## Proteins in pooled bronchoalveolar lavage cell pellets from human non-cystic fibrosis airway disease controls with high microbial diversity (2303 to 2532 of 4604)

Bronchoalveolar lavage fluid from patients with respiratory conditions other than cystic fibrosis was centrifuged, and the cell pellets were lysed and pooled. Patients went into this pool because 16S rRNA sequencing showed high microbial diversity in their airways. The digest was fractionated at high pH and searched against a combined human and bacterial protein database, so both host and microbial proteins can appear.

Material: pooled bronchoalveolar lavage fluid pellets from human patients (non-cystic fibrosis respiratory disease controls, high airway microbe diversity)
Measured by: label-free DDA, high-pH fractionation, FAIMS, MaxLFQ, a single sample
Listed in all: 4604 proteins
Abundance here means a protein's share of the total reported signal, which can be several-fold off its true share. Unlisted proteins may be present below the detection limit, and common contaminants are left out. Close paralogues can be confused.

| rank | symbol | accession | protein | abundance (ppm) |
| --- | --- | --- | --- | --- |
| 2303 | IPO4 | Q8TEX9 | Importin-4 | 30 |
| 2304 | RPL35 | P42766 | Large ribosomal subunit protein uL29 | 30 |
| 2305 | SRP9 | P49458 | Signal recognition particle 9 kDa protein | 30 |
| 2306 | CEBPB | P17676 | CCAAT/enhancer-binding protein beta | 30 |
| 2307 | COMMD7 | Q86VX2 | COMM domain-containing protein 7 | 30 |
| 2308 | RIBC2 | Q9H4K1 | RIB43A-like with coiled-coils protein 2 | 30 |
| 2309 | GMPPA | Q96IJ6 | Mannose-1-phosphate guanylyltransferase regulatory subunit alpha | 30 |
| 2310 | NAE1 | Q13564 | NEDD8-activating enzyme E1 regulatory subunit | 30 |
| 2311 | PDLIM7 | Q9NR12 | PDZ and LIM domain protein 7 | 30 |
| 2312 | RIN3 | Q8TB24 | Ras and Rab interactor 3 | 30 |
| 2313 | ATP6V1D | Q9Y5K8 | V-type proton ATPase subunit D | 30 |
| 2314 | SMAD1 | Q15797 | Mothers against decapentaplegic homolog 1 | 30 |
| 2315 | BACC1 | Q8IXM2 | BPTF-associated chromatin complex component 1 | 30 |
| 2316 | TNFAIP8 | O95379 | Tumor necrosis factor alpha-induced protein 8 | 30 |
| 2317 | GNA15 | P30679 | Guanine nucleotide-binding protein subunit alpha-15 | 30 |
| 2318 | SNX4 | O95219 | Sorting nexin-4 | 30 |
| 2319 | PMPCB | O75439 | Mitochondrial-processing peptidase subunit beta | 30 |
| 2320 | RBBP7 | Q16576 | Histone-binding protein RBBP7 | 30 |
| 2321 | IFT122 | Q9HBG6 | Intraflagellar transport protein 122 homolog | 30 |
| 2322 | TRNT1 | Q96Q11 | CCA tRNA nucleotidyltransferase 1, mitochondrial | 30 |
| 2323 | CYP51A1 | Q16850 | Lanosterol 14-alpha demethylase | 30 |
| 2324 | THBS1 | P07996 | Thrombospondin-1 | 30 |
| 2325 | DNAH6 | Q9C0G6 | Dynein axonemal heavy chain 6 | 30 |
| 2326 | NDUFB6 | O95139 | NADH dehydrogenase [ubiquinone] 1 beta subcomplex subunit 6 | 30 |
| 2327 | DYRK1A | Q13627 | Dual specificity tyrosine-phosphorylation-regulated kinase 1A | 30 |
| 2328 | EPB41L3 | Q9Y2J2 | Band 4.1-like protein 3 | 30 |
| 2329 | SNX8 | Q9Y5X2 | Sorting nexin-8 | 30 |
| 2330 | TDRD7 | Q8NHU6 | Tudor domain-containing protein 7 | 30 |
| 2331 | DENND3 | E9PF32 | DENN domain-containing protein 3 | 30 |
| 2332 | PYCR3 | Q53H96 | Pyrroline-5-carboxylate reductase 3 | 30 |
| 2333 | MCEMP1 | Q8IX19 | Mast cell-expressed membrane protein 1 | 29 |
| 2334 | UBE2M | P61081 | NEDD8-conjugating enzyme Ubc12 | 29 |
| 2335 | AGO2 | Q9UKV8 | Protein argonaute-2 | 29 |
| 2336 | CYBRD1 | Q53TN4 | Plasma membrane ascorbate-dependent reductase CYBRD1 | 29 |
| 2337 | TTC4 | O95801 | Tetratricopeptide repeat protein 4 | 29 |
| 2338 | TMED1 | Q13445 | Transmembrane emp24 domain-containing protein 1 | 29 |
| 2339 | AZGP1 | P25311 | Zinc-alpha-2-glycoprotein | 29 |
| 2340 | CALM3 | P0DP25 | Calmodulin-3 | 29 |
| 2341 | ARHGEF11 | O15085 | Rho guanine nucleotide exchange factor 11 | 29 |
| 2342 | LRRC23 | Q53EV4 | Leucine-rich repeat-containing protein 23 | 29 |
| 2343 | UQCR11 | O14957 | Cytochrome b-c1 complex subunit 10 | 29 |
| 2344 | GSK3A | P49840 | Glycogen synthase kinase-3 alpha | 29 |
| 2345 | CFAP157 | Q5JU67 | Cilia- and flagella-associated protein 157 | 29 |
| 2346 | EXOC4 | Q96A65 | Exocyst complex component 4 | 29 |
| 2347 | RBBP9 | O75884 | Serine hydrolase RBBP9 | 29 |
| 2348 | CD68 | P34810 | Macrosialin | 29 |
| 2349 | SFN | P31947 | 14-3-3 protein sigma | 29 |
| 2350 | TXN | P10599 | Thioredoxin | 29 |
| 2351 | DDX6 | P26196 | Probable ATP-dependent RNA helicase DDX6 | 29 |
| 2352 | ABHD16A | O95870 | Phosphatidylserine lipase ABHD16A | 29 |
| 2353 | RNASET2 | O00584 | Ribonuclease T2 | 29 |
| 2354 | TRAF3IP1 | Q8TDR0 | TRAF3-interacting protein 1 | 29 |
| 2355 | PANK4 | Q9NVE7 | 4'-phosphopantetheine phosphatase | 29 |
| 2356 | OSGEP | Q9NPF4 | tRNA N6-adenosine threonylcarbamoyltransferase | 29 |
| 2357 | NDUFV3 | P56181 | NADH dehydrogenase [ubiquinone] flavoprotein 3, mitochondrial | 29 |
| 2358 | LETM1 | O95202 | Mitochondrial proton/calcium exchanger protein | 29 |
| 2359 | DNAJB12 | Q9NXW2 | DnaJ homolog subfamily B member 12 | 29 |
| 2360 | PITPNM1 | O00562 | Membrane-associated phosphatidylinositol transfer protein 1 | 29 |
| 2361 | KIF21A | Q7Z4S6 | Kinesin-like protein KIF21A | 29 |
| 2362 | STMND1 | H3BQB6 | Stathmin domain-containing protein 1 | 29 |
| 2363 | PGP | A6NDG6 | Glycerol-3-phosphate phosphatase | 29 |
| 2364 | DARS2 | Q6PI48 | Aspartate--tRNA ligase, mitochondrial | 29 |
| 2365 | RABGGTA | Q92696 | Geranylgeranyl transferase type-2 subunit alpha | 29 |
| 2366 | COL6A3 | P12111 | Collagen alpha-3(VI) chain | 29 |
| 2367 | NDUFB8 | O95169 | NADH dehydrogenase [ubiquinone] 1 beta subcomplex subunit 8, mitochondrial | 29 |
| 2368 | MRPL44 | Q9H9J2 | Large ribosomal subunit protein mL44 | 29 |
| 2369 | FAM98B | Q52LJ0 | Protein FAM98B | 29 |
| 2370 | CUL4A | Q13619 | Cullin-4A | 29 |
| 2371 | SYTL1 | Q8IYJ3 | Synaptotagmin-like protein 1 | 29 |
| 2372 | AKR1C3 | P42330 | Aldo-keto reductase family 1 member C3 | 29 |
| 2373 | SEC61B | P60468 | Protein transport protein Sec61 subunit beta | 29 |
| 2374 | PLS1 | Q14651 | Plastin-1 | 29 |
| 2375 | WDR19 | Q8NEZ3 | WD repeat-containing protein 19 | 29 |
| 2376 | FECH | P22830 | Ferrochelatase, mitochondrial | 29 |
| 2377 | TJP2 | Q9UDY2 | Tight junction protein 2 | 29 |
| 2378 | WDR37 | Q9Y2I8 | WD repeat-containing protein 37 | 29 |
| 2379 | A0A0J9YY99 | A0A0J9YY99 | Ig-like domain-containing protein | 29 |
| 2380 | SSR2 | P43308 | Translocon-associated protein subunit beta | 29 |
| 2381 | TPR | P12270 | Nucleoprotein TPR | 29 |
| 2382 | SF3A1 | Q15459 | Splicing factor 3A subunit 1 | 29 |
| 2383 | VAMP8 | Q9BV40 | Vesicle-associated membrane protein 8 | 29 |
| 2384 | EIF2A | Q9BY44 | Eukaryotic translation initiation factor 2A | 29 |
| 2385 | PSMD14 | O00487 | 26S proteasome non-ATPase regulatory subunit 14 | 29 |
| 2386 | PFDN6 | O15212 | Prefoldin subunit 6 | 29 |
| 2387 | GALNS | P34059 | N-acetylgalactosamine-6-sulfatase | 29 |
| 2388 | SPG21 | Q9NZD8 | Maspardin | 29 |
| 2389 | DAG1 | Q14118 | Dystroglycan 1 | 29 |
| 2390 | EFCAB6 | Q5THR3 | EF-hand calcium-binding domain-containing protein 6 | 29 |
| 2391 | NEDD8-MDP1 | E9PL57 | NEDD8-MDP1 readthrough | 28 |
| 2392 | RETSAT | Q6NUM9 | All-trans-retinol 13,14-reductase | 28 |
| 2393 | PLBD2 | Q8NHP8 | Putative phospholipase B-like 2 | 28 |
| 2394 | STAU1 | O95793 | Double-stranded RNA-binding protein Staufen homolog 1 | 28 |
| 2395 | EPB41L2 | O43491 | Band 4.1-like protein 2 | 28 |
| 2396 | AMBP | P02760 | Protein AMBP | 28 |
| 2397 | ANXA8L1 | Q5VT79 | Annexin A8-like protein 1 | 28 |
| 2398 | NDUFA7 | O95182 | NADH dehydrogenase [ubiquinone] 1 alpha subcomplex subunit 7 | 28 |
| 2399 | GLO1 | Q04760 | Lactoylglutathione lyase | 28 |
| 2400 | CPD | O75976 | Carboxypeptidase D | 28 |
| 2401 | CHMP2A | O43633 | Charged multivesicular body protein 2a | 28 |
| 2402 | SPA17 | Q15506 | Sperm surface protein Sp17 | 28 |
| 2403 | TPPP | O94811 | Tubulin polymerization-promoting protein | 28 |
| 2404 | DNAH7 | Q8WXX0 | Dynein axonemal heavy chain 7 | 28 |
| 2405 | PLCB2 | Q00722 | 1-phosphatidylinositol 4,5-bisphosphate phosphodiesterase beta-2 | 28 |
| 2406 | DDX60 | Q8IY21 | Probable ATP-dependent RNA helicase DDX60 | 28 |
| 2407 | COQ6 | Q9Y2Z9 | Ubiquinone biosynthesis monooxygenase COQ6, mitochondrial | 28 |
| 2408 | CD4 | P01730 | T-cell surface glycoprotein CD4 | 28 |
| 2409 | FAM3C | Q92520 | Protein FAM3C | 28 |
| 2410 | STUB1 | Q9UNE7 | E3 ubiquitin-protein ligase CHIP | 28 |
| 2411 | MVK | Q03426 | Mevalonate kinase | 28 |
| 2412 | TRAPPC9 | Q96Q05 | Trafficking protein particle complex subunit 9 | 28 |
| 2413 | MRPL13 | Q9BYD1 | Large ribosomal subunit protein uL13m | 28 |
| 2414 | KLC4 | Q9NSK0 | Kinesin light chain 4 | 28 |
| 2415 | TLR8 | Q9NR97 | Toll-like receptor 8 | 28 |
| 2416 | LRRC71 | Q8N4P6 | Leucine-rich repeat-containing protein 71 | 28 |
| 2417 | SVIL | O95425 | Supervillin | 28 |
| 2418 | LNPK | Q9C0E8 | Endoplasmic reticulum junction formation protein lunapark | 28 |
| 2419 | POLDIP2 | Q9Y2S7 | Polymerase delta-interacting protein 2 | 28 |
| 2420 | GIT2 | Q14161 | ARF GTPase-activating protein GIT2 | 28 |
| 2421 | IQCE | Q6IPM2 | IQ domain-containing protein E | 28 |
| 2422 | RAB21 | Q9UL25 | Ras-related protein Rab-21 | 28 |
| 2423 | DPP7 | Q9UHL4 | Dipeptidyl peptidase 2 | 28 |
| 2424 | KMO | O15229 | Kynurenine 3-monooxygenase | 28 |
| 2425 | PTK2B | Q14289 | Protein-tyrosine kinase 2-beta | 28 |
| 2426 | PARVG | Q9HBI0 | Gamma-parvin | 28 |
| 2427 | EFHB | Q8N7U6 | EF-hand domain-containing family member B | 28 |
| 2428 | CEP135 | Q66GS9 | Centrosomal protein of 135 kDa | 28 |
| 2429 | RPS26 | P62854 | Small ribosomal subunit protein eS26 | 28 |
| 2430 | RBP4 | P02753 | Retinol-binding protein 4 | 28 |
| 2431 | SCAMP2 | O15127 | Secretory carrier-associated membrane protein 2 | 28 |
| 2432 | VPS36 | Q86VN1 | Vacuolar protein-sorting-associated protein 36 | 28 |
| 2433 | RALA | P11233 | Ras-related protein Ral-A | 28 |
| 2434 | GHDC | Q8N2G8 | GH3 domain-containing protein | 28 |
| 2435 | QPCTL | Q9NXS2 | Glutaminyl-peptide cyclotransferase-like protein | 28 |
| 2436 | EIF3M | Q7L2H7 | Eukaryotic translation initiation factor 3 subunit M | 28 |
| 2437 | STAMBP | O95630 | STAM-binding protein | 28 |
| 2438 | PFKFB2 | O60825 | 6-phosphofructo-2-kinase/fructose-2,6-bisphosphatase 2 | 28 |
| 2439 | CRELD1 | Q96HD1 | Protein disulfide isomerase CRELD1 | 28 |
| 2440 | TOP2B | Q02880 | DNA topoisomerase 2-beta | 28 |
| 2441 | ARFIP1 | P53367 | Arfaptin-1 | 28 |
| 2442 | GSTZ1 | O43708 | Maleylacetoacetate isomerase | 28 |
| 2443 | TRAFD1 | O14545 | TRAF-type zinc finger domain-containing protein 1 | 28 |
| 2444 | GLB1 | P16278 | Beta-galactosidase | 28 |
| 2445 | EDC3 | Q96F86 | Enhancer of mRNA-decapping protein 3 | 27 |
| 2446 | CLTB | P09497 | Clathrin light chain B | 27 |
| 2447 | NUP205 | Q92621 | Nuclear pore complex protein Nup205 | 27 |
| 2448 | AP1S2 | P56377 | AP-1 complex subunit sigma-2 | 27 |
| 2449 | LBR | Q14739 | Delta(14)-sterol reductase LBR | 27 |
| 2450 | MRPS9 | P82933 | Small ribosomal subunit protein uS9m | 27 |
| 2451 | NRBP1 | Q9UHY1 | Nuclear receptor-binding protein | 27 |
| 2452 | VILL | O15195 | Villin-like protein | 27 |
| 2453 | RIPK3 | Q9Y572 | Receptor-interacting serine/threonine-protein kinase 3 | 27 |
| 2454 | STS | P08842 | Steryl-sulfatase | 27 |
| 2455 | DMD | P11532 | Dystrophin | 27 |
| 2456 | ABHD12 | Q8N2K0 | Lysophosphatidylserine lipase ABHD12 | 27 |
| 2457 | NUP93 | Q8N1F7 | Nuclear pore complex protein Nup93 | 27 |
| 2458 | GPX3 | P22352 | Glutathione peroxidase 3 | 27 |
| 2459 | LGALS8 | O00214 | Galectin-8 | 27 |
| 2460 | ARHGEF16 | Q5VV41 | Rho guanine nucleotide exchange factor 16 | 27 |
| 2461 | RHOT1 | Q8IXI2 | Mitochondrial Rho GTPase 1 | 27 |
| 2462 | SCEL | O95171 | Sciellin | 27 |
| 2463 | PSMB3 | P49720 | Proteasome subunit beta type-3 | 27 |
| 2464 | NLRC4 | Q9NPP4 | NLR family CARD domain-containing protein 4 | 27 |
| 2465 | STAM | Q92783 | Signal transducing adapter molecule 1 | 27 |
| 2466 | PEX3 | P56589 | Peroxisomal biogenesis factor 3 | 27 |
| 2467 | PRPF6 | O94906 | Pre-mRNA-processing factor 6 | 27 |
| 2468 | ACSS2 | Q9NR19 | Acetyl-coenzyme A synthetase, cytoplasmic | 27 |
| 2469 | IL1RAP | Q9NPH3 | Interleukin-1 receptor accessory protein | 27 |
| 2470 | RARRES1 | P49788 | Retinoic acid receptor responder protein 1 | 27 |
| 2471 | DENND4B | O75064 | DENN domain-containing protein 4B | 27 |
| 2472 | CSNK1A1 | P48729 | Casein kinase I isoform alpha | 27 |
| 2473 | FDXR | P22570 | NADPH:adrenodoxin oxidoreductase, mitochondrial | 27 |
| 2474 | SCYL2 | Q6P3W7 | SCY1-like protein 2 | 27 |
| 2475 | B4DLN1 | B4DLN1 | cDNA FLJ60124, highly similar to Mitochondrial dicarboxylate carrier | 27 |
| 2476 | DEGS1 | O15121 | Sphingolipid delta(4)-desaturase DES1 | 27 |
| 2477 | DRC1 | Q96MC2 | Dynein regulatory complex protein 1 | 27 |
| 2478 | ITPR2 | Q14571 | Inositol 1,4,5-trisphosphate-gated calcium channel ITPR2 | 27 |
| 2479 | SEC23IP | Q9Y6Y8 | SEC23-interacting protein | 27 |
| 2480 | APLP2 | Q06481 | Amyloid beta precursor like protein 2 | 27 |
| 2481 | ALYREF | Q86V81 | THO complex subunit 4 | 27 |
| 2482 | STXBP1 | P61764 | Syntaxin-binding protein 1 | 27 |
| 2483 | CARHSP1 | Q9Y2V2 | Calcium-regulated heat-stable protein 1 | 27 |
| 2484 | PROM1 | O43490 | Prominin-1 | 27 |
| 2485 | OASL | Q15646 | 2'-5'-oligoadenylate synthase-like protein | 27 |
| 2486 | TRIM28 | Q13263 | Transcription intermediary factor 1-beta | 27 |
| 2487 | CFAP90 | A4QMS7 | Cilia- and flagella-associated protein 90 | 27 |
| 2488 | SRM | P19623 | Spermidine synthase | 27 |
| 2489 | TPP2 | P29144 | Tripeptidyl-peptidase 2 | 27 |
| 2490 | STARD10 | Q9Y365 | START domain-containing protein 10 | 27 |
| 2491 | CCDC51 | Q96ER9 | Mitochondrial potassium channel | 27 |
| 2492 | FAHD2A | Q96GK7 | Oxaloacetate tautomerase FAHD2A, mitochondrial | 27 |
| 2493 | TRIM14 | Q14142 | Tripartite motif-containing protein 14 | 27 |
| 2494 | RAB3GAP2 | Q9H2M9 | Rab3 GTPase-activating protein non-catalytic subunit | 27 |
| 2495 | DNAI1 | Q9UI46 | Dynein axonemal intermediate chain 1 | 27 |
| 2496 | DNAJA2 | O60884 | DnaJ homolog subfamily A member 2 | 27 |
| 2497 | CFH | P08603 | Complement factor H | 27 |
| 2498 | SMAD2 | Q15796 | Mothers against decapentaplegic homolog 2 | 27 |
| 2499 | GALNT5 | Q7Z7M9 | Polypeptide N-acetylgalactosaminyltransferase 5 | 27 |
| 2500 | UPP1 | Q16831 | Uridine phosphorylase 1 | 27 |
| 2501 | ABCB10 | Q9NRK6 | ATP-binding cassette sub-family B member 10, mitochondrial | 27 |
| 2502 | WDR47 | O94967 | WD repeat-containing protein 47 | 27 |
| 2503 | ATP6V1E1 | P36543 | V-type proton ATPase subunit E 1 | 27 |
| 2504 | IGHV2-26 | A0A0B4J1V2 | Immunoglobulin heavy variable 2-26 | 27 |
| 2505 | SARS2 | Q9NP81 | Serine--tRNA ligase, mitochondrial | 27 |
| 2506 | SORL1 | Q92673 | Sortilin-related receptor | 27 |
| 2507 | RBM14 | Q96PK6 | RNA-binding protein 14 | 27 |
| 2508 | UNC45A | Q9H3U1 | Protein unc-45 homolog A | 27 |
| 2509 | B4GALT4 | O60513 | Beta-1,4-galactosyltransferase 4 | 27 |
| 2510 | TIMM13 | Q9Y5L4 | Mitochondrial import inner membrane translocase subunit Tim13 | 27 |
| 2511 | EMD | P50402 | Emerin | 27 |
| 2512 | NBEAL2 | A0A494C1V1 | Neurobeachin-like protein 2 | 27 |
| 2513 | PPP2R5A | Q15172 | Serine/threonine-protein phosphatase 2A 56 kDa regulatory subunit alpha isoform | 27 |
| 2514 | COX7B | P24311 | Cytochrome c oxidase subunit 7B, mitochondrial | 27 |
| 2515 | WDR81 | Q562E7 | WD repeat-containing protein 81 | 27 |
| 2516 | DCTD | P32321 | Deoxycytidylate deaminase | 27 |
| 2517 | RANGAP1 | P46060 | Ran GTPase-activating protein 1 | 26 |
| 2518 | WDR54 | Q9H977 | WD repeat-containing protein 54 | 26 |
| 2519 | MFF | Q9GZY8 | Mitochondrial fission factor | 26 |
| 2520 | SSB | P05455 | Lupus La protein | 26 |
| 2521 | CFAP144 | A6NL82 | Cilia- and flagella-associated protein 144 | 26 |
| 2522 | RRAS | P10301 | Ras-related protein R-Ras | 26 |
| 2523 | ARAF | P10398 | Serine/threonine-protein kinase A-Raf | 26 |
| 2524 | ADH1C | P00326 | Alcohol dehydrogenase 1C | 26 |
| 2525 | CST3 | P01034 | Cystatin-C | 26 |
| 2526 | PLXNC1 | O60486 | Plexin-C1 | 26 |
| 2527 | HEBP2 | Q9Y5Z4 | Heme-binding protein 2 | 26 |
| 2528 | DHRS11 | Q6UWP2 | Dehydrogenase/reductase SDR family member 11 | 26 |
| 2529 | CHST6 | Q9GZX3 | Carbohydrate sulfotransferase 6 | 26 |
| 2530 | PC | P11498 | Pyruvate carboxylase, mitochondrial | 26 |
| 2531 | SNRPA1 | P09661 | U2 small nuclear ribonucleoprotein A' | 26 |
| 2532 | UBE2O | Q9C0C9 | (E3-independent) E2 ubiquitin-conjugating enzyme | 26 |